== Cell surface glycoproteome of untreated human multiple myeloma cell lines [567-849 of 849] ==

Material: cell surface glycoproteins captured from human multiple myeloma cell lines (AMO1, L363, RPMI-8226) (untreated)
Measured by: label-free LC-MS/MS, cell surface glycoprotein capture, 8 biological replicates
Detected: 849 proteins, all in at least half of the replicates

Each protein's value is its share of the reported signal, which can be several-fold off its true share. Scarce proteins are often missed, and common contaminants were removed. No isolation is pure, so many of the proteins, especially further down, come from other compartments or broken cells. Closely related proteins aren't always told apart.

rank	gene	protein_name	amount (ppm)	found_in	usual_location
567	CLCN7	H(+)/Cl(-) exchange transporter 7	82	7/8	lysosome
568	SEMA6D	Semaphorin-6D	81	4/8	cell membrane and cytoplasm
569	CAMK2D	Calcium/calmodulin-dependent protein kinase type II subunit delta	81	5/8	cell membrane and sarcolemma
570	CYB5R1	NADH-cytochrome b5 reductase 1	81	7/8	membrane
571	ATL2	Atlastin-2	80	8/8	endoplasmic reticulum
572	PIGU	GPI-anchor transamidase component PIGU	80	8/8	endoplasmic reticulum
573	SLC38A10	Solute carrier family 38 member 10	80	7/8	membrane
574	SPPL2B	Signal peptide peptidase-like 2B	80	7/8	cell membrane and Golgi
575	ROR1	Inactive tyrosine-protein kinase transmembrane receptor ROR1	79	6/8	membrane and cell projection
576	ITGA5	Integrin alpha-5	79	6/8	cell membrane and cell junction
577	CPNE1	Copine-1	79	8/8	nucleus and cytoplasm
578	PALS2	Protein PALS2	79	6/8	membrane
579	IFNGR1	Interferon gamma receptor 1	79	8/8	cell membrane
580	TMEM263	Transmembrane protein 263	79	5/8	membrane
581	RAB39B	Ras-related protein Rab-39B	78	8/8	cell membrane and cytoplasmic vesicle membrane
582	SPNS1	Protein spinster homolog 1	78	8/8	lysosome and mitochondrion
583	DERL2	Derlin-2	78	8/8	endoplasmic reticulum
584	NSDHL	Sterol-4-alpha-carboxylate 3-dehydrogenase, decarboxylating	78	6/8	endoplasmic reticulum and lipid droplet
585	TTYH3	Protein tweety homolog 3	77	8/8	cell membrane
586	DDR2	Discoidin domain-containing receptor 2	77	5/8	cell membrane
587	TMX2	Thioredoxin-related transmembrane protein 2	77	8/8	endoplasmic reticulum and mitochondrion
588	ABHD16A	Phosphatidylserine lipase ABHD16A	77	7/8	membrane
589	LRFN1	Leucine-rich repeat and fibronectin type III domain-containing protein 1	76	8/8	membrane and synapse
590	ALG6	Dolichyl pyrophosphate Man9GlcNAc2 alpha-1,3-glucosyltransferase	75	5/8	endoplasmic reticulum
591	SLC43A2	Large neutral amino acids transporter small subunit 4	75	5/8	cell membrane and basolateral cell membrane
592	ALG3	Dol-P-Man:Man(5)GlcNAc(2)-PP-Dol alpha-1,3-mannosyltransferase	75	7/8	endoplasmic reticulum
593	NDUFB4	NADH dehydrogenase [ubiquinone] 1 beta subcomplex subunit 4	74	6/8	mitochondrion
594	RAB9A	Ras-related protein Rab-9A	74	6/8	cell membrane and endoplasmic reticulum
595	CERS6	Ceramide synthase 6	74	6/8	endoplasmic reticulum
596	ADGRL1	Adhesion G protein-coupled receptor L1	74	5/8	cell membrane and cell projection
597	EPHX1	Epoxide hydrolase 1	73	6/8	microsome membrane and endoplasmic reticulum
598	SLC39A7	Zinc transporter SLC39A7	73	5/8	endoplasmic reticulum and Golgi
599	SLC5A3	Sodium/myo-inositol cotransporter	71	7/8	apical cell membrane and basolateral cell membrane
600	GGCX	Vitamin K-dependent gamma-carboxylase	71	6/8	endoplasmic reticulum
601	ALG8	Dolichyl pyrophosphate Glc1Man9GlcNAc2 alpha-1,3-glucosyltransferase	71	4/8	endoplasmic reticulum
602	RHOA	Transforming protein RhoA	70	4/8	cell membrane and cytoplasm
603	SUSD3	Sushi domain-containing protein 3	69	5/8	cell membrane
604	RHBDF2	Inactive rhomboid protein 2	69	7/8	endoplasmic reticulum and cell membrane
605	S1PR2	Sphingosine 1-phosphate receptor 2	69	8/8	cell membrane
606	IL7R	Interleukin-7 receptor subunit alpha	69	5/8	cell membrane and secreted
607	BPNT2	Golgi-resident adenosine 3',5'-bisphosphate 3'-phosphatase	69	4/8	Golgi
608	PGRMC1	Membrane-associated progesterone receptor component 1	68	8/8	microsome membrane and smooth endoplasmic reticulum membrane
609	PLD3	5'-3' exonuclease PLD3	68	7/8	endoplasmic reticulum and lysosome
610	AGPAT3	1-acyl-sn-glycerol-3-phosphate acyltransferase gamma	68	7/8	endoplasmic reticulum and nucleus
611	SELENOI	Ethanolaminephosphotransferase 1	67	7/8	endoplasmic reticulum
612	MYORG	Myogenesis-regulating glycosidase	67	8/8	nucleus and endoplasmic reticulum
613	MANEA	Glycoprotein endo-alpha-1,2-mannosidase	67	8/8	Golgi
614	ABCB7	Iron-sulfur clusters transporter ABCB7, mitochondrial	67	6/8	mitochondrion
615	UNC93B1	Protein unc-93 homolog B1	67	5/8	endoplasmic reticulum and endosome
616	ABCB6	ATP-binding cassette sub-family B member 6	67	6/8	cell membrane and mitochondrion
617	LYN	Tyrosine-protein kinase Lyn	66	8/8	cell membrane and nucleus
618	JAG1	Protein jagged-1	66	7/8	membrane and cell membrane
619	PRMT8	Protein arginine N-methyltransferase 8	66	6/8	cell membrane
620	TMEM106B	Transmembrane protein 106B	65	7/8	late endosome membrane and lysosome
621	RHOT1	Mitochondrial Rho GTPase 1	65	8/8	mitochondrion
622	CISD1	CDGSH iron-sulfur domain-containing protein 1	65	5/8	mitochondrion
623	CEMIP2	Cell surface hyaluronidase CEMIP2	65	7/8	cell membrane
624	EMC4	ER membrane protein complex subunit 4	65	8/8	endoplasmic reticulum
625	COX7C	Cytochrome c oxidase subunit 7C, mitochondrial	65	4/8	mitochondrion
626	SCD5	Stearoyl-CoA desaturase 5	64	6/8	endoplasmic reticulum
627	MPC2	Mitochondrial pyruvate carrier 2	64	7/8	mitochondrion
628	CD151	CD151 antigen	63	5/8	cell membrane
629	NOTCH1	Neurogenic locus notch homolog protein 1	62	8/8	cell membrane and late endosome membrane
630	TLR9	Toll-like receptor 9	61	4/8	endoplasmic reticulum and early endosome membrane
631	ITFG1	T-cell immunomodulatory protein	61	7/8	secreted and membrane
632	CIP2A	Protein CIP2A	60	6/8	cytoplasm and chromosome
633	ATRN	Attractin	60	7/8	cell membrane and secreted
634	STX4	Syntaxin-4	60	7/8	cell membrane and cell projection
635	LAX1	Lymphocyte transmembrane adapter 1	60	5/8	cell membrane
636	NDUFB1	NADH dehydrogenase [ubiquinone] 1 beta subcomplex subunit 1	58	4/8	mitochondrion
637	SFXN2	Sideroflexin-2	58	8/8	mitochondrion
638	MSMO1	Methylsterol monooxygenase 1	58	7/8	endoplasmic reticulum
639	PTPRF	Receptor-type tyrosine-protein phosphatase F	57	8/8	membrane
640	NT5E	5'-nucleotidase	57	6/8	cell membrane
641	MICOS13	MICOS complex subunit MIC13	57	7/8	mitochondrion
642	LAMP2	Lysosome-associated membrane glycoprotein 2	56	6/8	lysosome and endosome membrane
643	INTS2	Integrator complex subunit 2	56	6/8	nucleus and cytoplasm
644	ADAM9	Disintegrin and metalloproteinase domain-containing protein 9	56	7/8	cell membrane and secreted
645	PTPRG	Receptor-type tyrosine-protein phosphatase gamma	56	7/8	membrane
646	LRRC8B	Volume-regulated anion channel subunit LRRC8B	55	7/8	cell membrane and endoplasmic reticulum
647	STING1	Stimulator of interferon genes protein	55	7/8	endoplasmic reticulum and cytoplasm
648	CLN3	Battenin	55	6/8	lysosome and late endosome
649	PANX1	Pannexin-1	55	8/8	cell membrane and endoplasmic reticulum
650	SEMA7A	Semaphorin-7A	54	6/8	cell membrane
651	ATP8A1	Phospholipid-transporting ATPase IA	54	6/8	cytoplasmic vesicle and secretory vesicle
652	HLA-DQA1	HLA class II histocompatibility antigen, DQ alpha 1 chain	54	6/8	cell membrane and endoplasmic reticulum
653	HCLS1	Hematopoietic lineage cell-specific protein	53	8/8	membrane and cytoplasm
654	MFAP3	Microfibril-associated glycoprotein 3	53	8/8	cell membrane
655	TNFRSF10B	Tumor necrosis factor receptor superfamily member 10B	52	7/8	membrane
656	MPDU1	Mannose-P-dolichol utilization defect 1 protein	52	5/8	membrane
657	TXNDC15	Thioredoxin domain-containing protein 15	52	5/8	cell projection and cilium membrane
658	GOLGB1	Golgin subfamily B member 1	52	5/8	Golgi
659	SPTLC2	Serine palmitoyltransferase 2	52	8/8	endoplasmic reticulum
660	FKBP8	Peptidyl-prolyl cis-trans isomerase FKBP8	51	6/8	mitochondrion
661	MIA2	Melanoma inhibitory activity protein 2	51	5/8	endoplasmic reticulum
662	STK10	Serine/threonine-protein kinase 10	50	7/8	cell membrane
663	EMP3	Epithelial membrane protein 3	50	4/8	membrane
664	ITPR2	Inositol 1,4,5-trisphosphate-gated calcium channel ITPR2	50	7/8	endoplasmic reticulum and cytoplasmic vesicle
665	IL10RB	Interleukin-10 receptor subunit beta	50	5/8	membrane
666	CLIC4	Chloride intracellular channel protein 4	49	5/8	cytoplasm and cytoskeleton
667	PIGO	GPI ethanolamine phosphate transferase 3, catalytic subunit	49	7/8	endoplasmic reticulum
668	SLC27A4	Long-chain fatty acid transport protein 4	49	6/8	endoplasmic reticulum
669	RAB29	Ras-related protein Rab-7L1	49	6/8	cell membrane and cytoplasm
670	ATP6AP2	Renin receptor	49	6/8	endoplasmic reticulum and lysosome
671	YIPF3	Protein YIPF3	49	5/8	cell membrane and cytoplasm
672	FAM162A	Protein FAM162A	47	7/8	mitochondrion
673	SLC25A32	Solute carrier family 25 member 32	47	8/8	mitochondrion
674	TMEM63B	Mechanosensitive cation channel TMEM63B	46	4/8	cell membrane and endoplasmic reticulum
675	CD320	CD320 antigen	46	7/8	cell membrane
676	RELL1	RELT-like protein 1	46	7/8	cell membrane
677	MACO1	Macoilin	46	6/8	nucleus and cell projection
678	CIB1	Calcium and integrin-binding protein 1	45	5/8	membrane and cell membrane
679	FNDC3B	Fibronectin type III domain-containing protein 3B	45	5/8	membrane
680	ACSL5	Long-chain-fatty-acid--CoA ligase 5	45	6/8	mitochondrion and endoplasmic reticulum
681	SNTB2	Beta-2-syntrophin	44	8/8	membrane and cytoplasmic vesicle
682	PARL	Presenilin-associated rhomboid-like protein, mitochondrial	43	7/8	mitochondrion and nucleus
683	ACSL1	Long-chain-fatty-acid--CoA ligase 1	43	7/8	mitochondrion and peroxisome
684	EMC10	ER membrane protein complex subunit 10	43	6/8	endoplasmic reticulum and secreted
685	RAB30	Ras-related protein Rab-30	43	6/8	membrane and Golgi
686	SNAP23	Synaptosomal-associated protein 23	42	7/8	cell membrane and synapse
687	ADCY9	Adenylate cyclase type 9	42	7/8	cell membrane
688	GPR107	Protein GPR107	41	8/8	cell membrane and Golgi
689	DHRS7B	Dehydrogenase/reductase SDR family member 7B	41	5/8	endoplasmic reticulum
690	EMC3	ER membrane protein complex subunit 3	41	7/8	endoplasmic reticulum
691	PEX3	Peroxisomal biogenesis factor 3	40	6/8	peroxisome
692	ELFN1	Protein ELFN1	40	5/8	membrane and cell projection
693	CHSY1	Chondroitin sulfate synthase 1	40	7/8	Golgi and secreted
694	PRRT3	Proline-rich transmembrane protein 3	40	7/8	membrane
695	NEMP1	Nuclear envelope integral membrane protein 1	40	5/8	nucleus
696	AMFR	E3 ubiquitin-protein ligase AMFR	39	5/8	endoplasmic reticulum
697	ABCA7	Phospholipid-transporting ATPase ABCA7	39	5/8	cell membrane and Golgi
698	CAP1	Adenylyl cyclase-associated protein 1	39	7/8	cell membrane
699	SLCO3A1	Solute carrier organic anion transporter family member 3A1	39	5/8	basolateral cell membrane and apical cell membrane
700	PLPP1	Phospholipid phosphatase 1	39	5/8	cell membrane and apical cell membrane
701	CRTAP	Cartilage-associated protein	39	6/8	secreted and extracellular space
702	FAM171B	Protein FAM171B	39	5/8	cytoplasmic granule and membrane
703	PLXNB1	Plexin-B1	38	7/8	cell membrane and secreted
704	YIF1B	Protein YIF1B	38	5/8	endoplasmic reticulum and Golgi
705	TSPAN4	Tetraspanin-4	37	5/8	cell membrane
706	APH1A	Gamma-secretase subunit APH-1A	37	5/8	endoplasmic reticulum and Golgi
707	ALCAM	CD166 antigen	37	8/8	cell membrane and cell projection
708	SLC35A4	SLC35A4 upstream open reading frame protein	36	6/8	mitochondrion
709	ABCD1	ATP-binding cassette sub-family D member 1	36	8/8	peroxisome and mitochondrion
710	ENTPD1	Ectonucleoside triphosphate diphosphohydrolase 1	36	5/8	membrane and caveola
711	ARHGAP17	Rho GTPase-activating protein 17	36	6/8	membrane and cytoplasm
712	KCNN4	Intermediate conductance calcium-activated potassium channel protein 4	36	5/8	cell membrane and cell projection
713	SCAMP1	Secretory carrier-associated membrane protein 1	36	4/8	Golgi and recycling endosome membrane
714	SOAT1	Sterol O-acyltransferase 1	36	5/8	endoplasmic reticulum
715	YTHDF3	YTH domain-containing family protein 3	36	5/8	cytoplasm and cytosol
716	RMDN3	Regulator of microtubule dynamics protein 3	35	6/8	mitochondrion and cytoplasm
717	SERINC3	Serine incorporator 3	35	5/8	cell membrane and Golgi
718	TMED3	Transmembrane emp24 domain-containing protein 3	35	5/8	endoplasmic reticulum and Golgi
719	SPG7	Mitochondrial inner membrane m-AAA protease component paraplegin	35	7/8	mitochondrion
720	TMEM87A	Transmembrane protein 87A	34	5/8	cell membrane and Golgi
721	EPHB4	Ephrin type-B receptor 4	34	7/8	cell membrane
722	MFNG	Beta-1,3-N-acetylglucosaminyltransferase manic fringe	33	5/8	Golgi
723	RAB5B	Ras-related protein Rab-5B	33	6/8	cell membrane and early endosome membrane
724	PHKB	Phosphorylase b kinase regulatory subunit beta	32	5/8	cell membrane
725	PHIP	PH-interacting protein	32	6/8	nucleus
726	KCNQ5	Potassium voltage-gated channel subfamily KQT member 5	32	5/8	cell membrane
727	FAM20B	Glycosaminoglycan xylosylkinase	32	6/8	Golgi
728	SLC46A1	Proton-coupled folate transporter	32	4/8	cell membrane and apical cell membrane
729	SLC17A5	Sialin	32	4/8	basolateral cell membrane and cytoplasmic vesicle
730	GPR180	Integral membrane protein GPR180	31	7/8	membrane
731	LRP6	Low-density lipoprotein receptor-related protein 6	31	4/8	cell membrane and endoplasmic reticulum
732	PIGG	GPI ethanolamine phosphate transferase 2, catalytic subunit	31	6/8	endoplasmic reticulum
733	SGPP1	Sphingosine-1-phosphate phosphatase 1	30	4/8	endoplasmic reticulum and cell membrane
734	TMEM132A	Transmembrane protein 132A	30	6/8	Golgi and endoplasmic reticulum
735	LSP1	Lymphocyte-specific protein 1	30	4/8	cell membrane
736	HIGD1A	HIG1 domain family member 1A, mitochondrial	30	4/8	mitochondrion
737	GGH	Gamma-glutamyl hydrolase	29	8/8	secreted and extracellular space
738	TMEM167A	Protein kish-A	29	4/8	Golgi
739	FNDC3A	Fibronectin type-III domain-containing protein 3A	29	4/8	Golgi
740	GPAT4	Glycerol-3-phosphate acyltransferase 4	29	7/8	endoplasmic reticulum
741	FDFT1	Squalene synthase	28	5/8	endoplasmic reticulum
742	MFSD6	Major facilitator superfamily domain-containing protein 6	28	6/8	membrane
743	ELOVL5	Very long chain fatty acid elongase 5	28	5/8	endoplasmic reticulum and cell projection
744	DLG1	Disks large homolog 1	28	5/8	cell membrane and basolateral cell membrane
745	EPHA3	Ephrin type-A receptor 3	28	6/8	cell membrane and secreted
746	TMEM126B	Complex I assembly factor TMEM126B, mitochondrial	28	5/8	mitochondrion
747	FAM171A2	Protein FAM171A2	27	5/8	membrane
748	ELOVL1	Very long chain fatty acid elongase 1	27	5/8	endoplasmic reticulum
749	SSTR3	Somatostatin receptor type 3	27	5/8	cell membrane
750	GALNT6	Polypeptide N-acetylgalactosaminyltransferase 6	27	6/8	Golgi
751	XPR1	Solute carrier family 53 member 1	27	5/8	cell membrane
752	DAGLB	Diacylglycerol lipase-beta	27	6/8	cell membrane
753	ADGRA3	Adhesion G protein-coupled receptor A3	26	7/8	membrane
754	MARK2	Serine/threonine-protein kinase MARK2	26	5/8	cell membrane and cytoplasm
755	CHST12	Carbohydrate sulfotransferase 12	26	6/8	Golgi
756	HYAL2	Hyaluronidase-2	26	5/8	cell membrane
757	TPCN1	Two pore channel protein 1	26	5/8	lysosome and endosome membrane
758	ITGAL	Integrin alpha-L	26	8/8	cell membrane
759	ESAM	Endothelial cell-selective adhesion molecule	25	4/8	cell junction and adherens junction
760	FOXRED1	FAD-dependent oxidoreductase domain-containing protein 1	25	6/8	mitochondrion
761	MT-ND1	NADH-ubiquinone oxidoreductase chain 1	25	4/8	mitochondrion
762	ODR4	Protein odr-4 homolog	24	5/8	membrane
763	EDEM1	ER degradation-enhancing alpha-mannosidase-like protein 1	24	5/8	endoplasmic reticulum
764	MMGT1	ER membrane protein complex subunit 5	24	4/8	endoplasmic reticulum and Golgi
765	DHCR24	Delta(24)-sterol reductase	24	4/8	endoplasmic reticulum and Golgi
766	LRFN4	Leucine-rich repeat and fibronectin type-III domain-containing protein 4	24	4/8	membrane
767	RALB	Ras-related protein Ral-B	24	6/8	cell membrane and midbody
768	SLC16A7	Monocarboxylate transporter 2	24	6/8	cell membrane and basolateral cell membrane
769	GALNT7	N-acetylgalactosaminyltransferase 7	24	8/8	Golgi
770	SGPL1	Sphingosine-1-phosphate lyase 1	24	6/8	endoplasmic reticulum
771	IL3RA	Interleukin-3 receptor subunit alpha	24	7/8	cell membrane
772	IL21R	Interleukin-21 receptor	23	5/8	membrane
773	SLC12A9	Solute carrier family 12 member 9	23	5/8	cell membrane and lysosome
774	TLR6	Toll-like receptor 6	23	4/8	cell membrane and cytoplasmic vesicle
775	SLC25A17	Peroxisomal membrane protein PMP34	23	6/8	cytoplasm and peroxisome
776	B4GALT7	Beta-1,4-galactosyltransferase 7	23	6/8	Golgi
777	SV2A	Synaptic vesicle glycoprotein 2A	23	4/8	presynapse and cytoplasmic vesicle
778	MMP15	Matrix metalloproteinase-15	23	4/8	membrane
779	SORT1	Sortilin	22	4/8	Golgi and endosome membrane
780	TMEM245	Transmembrane protein 245	22	4/8	membrane
781	FAM171A1	Protein FAM171A1	22	5/8	cell membrane
782	SERINC1	Serine incorporator 1	22	4/8	endoplasmic reticulum
783	TM7SF3	Transmembrane 7 superfamily member 3	22	4/8	cell membrane
784	RAB5A	Ras-related protein Rab-5A	22	6/8	cell membrane and early endosome membrane
785	SRGAP2	SLIT-ROBO Rho GTPase-activating protein 2	21	6/8	cell membrane and cell projection
786	NECTIN2	Nectin-2	21	5/8	cell membrane
787	SLC25A42	Mitochondrial coenzyme A transporter SLC25A42	21	4/8	mitochondrion
788	ACVR2A	Activin receptor type-2A	21	4/8	cell membrane
789	CACHD1	VWFA and cache domain-containing protein 1	21	4/8	membrane
790	TSPAN14	Tetraspanin-14	20	4/8	cell membrane
791	VMP1	Vacuole membrane protein 1	20	5/8	endoplasmic reticulum and cell membrane
792	ICMT	Protein-S-isoprenylcysteine O-methyltransferase	20	5/8	endoplasmic reticulum
793	APBB1IP	Amyloid beta A4 precursor protein-binding family B member 1-interacting protein	20	6/8	cell membrane and cell projection
794	RAB8B	Ras-related protein Rab-8B	20	4/8	cell membrane and cytoplasmic vesicle
795	GOLPH3	Golgi phosphoprotein 3	20	5/8	Golgi and mitochondrion
796	VKORC1L1	Vitamin K epoxide reductase complex subunit 1-like protein 1	20	5/8	endoplasmic reticulum
797	LMAN2L	VIP36-like protein	19	5/8	endoplasmic reticulum and Golgi
798	TAOK2	Serine/threonine-protein kinase TAO2	19	6/8	cytoplasmic vesicle membrane and cytoplasm
799	FAT1	Protocadherin Fat 1	19	4/8	cell membrane and nucleus
800	ENPP4	Bis(5'-adenosyl)-triphosphatase ENPP4	19	5/8	cell membrane
801	SLC35A2	UDP-galactose translocator	19	4/8	endoplasmic reticulum and Golgi
802	ARMCX3	Armadillo repeat-containing X-linked protein 3	19	5/8	mitochondrion and cytoplasm
803	CYP51A1	Lanosterol 14-alpha demethylase	18	5/8	endoplasmic reticulum and microsome membrane
804	CD59	CD59 glycoprotein	18	4/8	cell membrane and secreted
805	MAVS	Mitochondrial antiviral-signaling protein	18	4/8	mitochondrion and peroxisome
806	CLIC2	Chloride intracellular channel protein 2	18	4/8	cytoplasm and membrane
807	SLC25A33	Solute carrier family 25 member 33	18	4/8	mitochondrion
808	ALOX5AP	Arachidonate 5-lipoxygenase-activating protein	17	4/8	nucleus and endoplasmic reticulum
809	MCL1	Induced myeloid leukemia cell differentiation protein Mcl-1	17	5/8	membrane and cytoplasm
810	TPST2	Protein-tyrosine sulfotransferase 2	17	4/8	Golgi
811	HERPUD1	Homocysteine-responsive endoplasmic reticulum-resident ubiquitin-like domain member 1 protein	17	6/8	endoplasmic reticulum
812	MFSD8	Major facilitator superfamily domain-containing protein 8	17	6/8	endosome membrane and lysosome
813	KIAA0319L	Dyslexia-associated protein KIAA0319-like protein	17	4/8	cytoplasmic granule membrane and Golgi
814	ACVR1	Activin receptor type-1	17	4/8	membrane
815	NAPA	Alpha-soluble NSF attachment protein	16	4/8	cell membrane
816	RASA3	Ras GTPase-activating protein 3	16	4/8	cell membrane
817	TMCC3	Transmembrane and coiled-coil domain protein 3	16	4/8	endoplasmic reticulum
818	IL12RB1	Interleukin-12 receptor subunit beta-1	16	4/8	membrane
819	SGCE	Epsilon-sarcoglycan	16	4/8	cell membrane and sarcolemma
820	LPCAT4	Lysophospholipid acyltransferase LPCAT4	16	4/8	endoplasmic reticulum
821	ALG11	GDP-Man:Man(3)GlcNAc(2)-PP-Dol alpha-1,2-mannosyltransferase	15	4/8	endoplasmic reticulum
822	SLC9A7	Sodium/hydrogen exchanger 7	15	4/8	Golgi and recycling endosome membrane
823	TENM4	Teneurin-4	15	8/8	cell membrane and cell projection
824	SLC23A2	Solute carrier family 23 member 2	14	7/8	cell membrane
825	OGFOD3	2-oxoglutarate and iron-dependent oxygenase domain-containing protein 3	14	4/8	membrane
826	ENPP1	Ectonucleotide pyrophosphatase/phosphodiesterase family member 1	14	4/8	cell membrane and basolateral cell membrane
827	UXS1	UDP-glucuronic acid decarboxylase 1	14	4/8	Golgi
828	TNFSF9	Tumor necrosis factor ligand superfamily member 9	14	4/8	membrane
829	CUX1	Protein CASP	13	4/8	Golgi
830	NRP2	Neuropilin-2	13	5/8	membrane and secreted
831	CNNM2	Metal transporter CNNM2	12	7/8	cell membrane
832	TGFBR2	TGF-beta receptor type-2	12	4/8	cell membrane and membrane raft
833	TRAM2	Translocating chain-associated membrane protein 2	12	4/8	membrane
834	GPC4	Glypican-4	12	4/8	cell membrane and secreted
835	UBAC2	Ubiquitin-associated domain-containing protein 2	12	5/8	endoplasmic reticulum
836	ORMDL3	ORM1-like protein 3	11	4/8	endoplasmic reticulum
837	CDKAL1	Threonylcarbamoyladenosine tRNA methylthiotransferase	11	4/8	endoplasmic reticulum
838	ST8SIA4	CMP-N-acetylneuraminate-poly-alpha-2,8-sialyltransferase	11	4/8	Golgi and secreted
839	ABCB1	ATP-dependent translocase ABCB1	10	7/8	cell membrane and apical cell membrane
840	TMEM59	Transmembrane protein 59	9.8	4/8	late endosome membrane and lysosome
841	SLC25A16	Solute carrier family 25 member 16	9.6	5/8	mitochondrion
842	PTPRE	Receptor-type tyrosine-protein phosphatase epsilon	9.5	4/8	cell membrane and cytoplasm
843	CD82	CD82 antigen	8.3	4/8	cell membrane and cytoplasmic vesicle
844	SEC61G	Protein transport protein Sec61 subunit gamma	7.6	5/8	endoplasmic reticulum
845	L1CAM	Neural cell adhesion molecule L1	7.1	5/8	cell membrane and cell projection
846	COQ8B	Atypical kinase COQ8B, mitochondrial	6	4/8	mitochondrion and cytoplasm
847	ITGAX	Integrin alpha-X	5.8	4/8	membrane
848	KDELR2	ER lumen protein-retaining receptor 2	4.9	4/8	endoplasmic reticulum and Golgi
849	ITGA1	Integrin alpha-1	4.3	4/8	membrane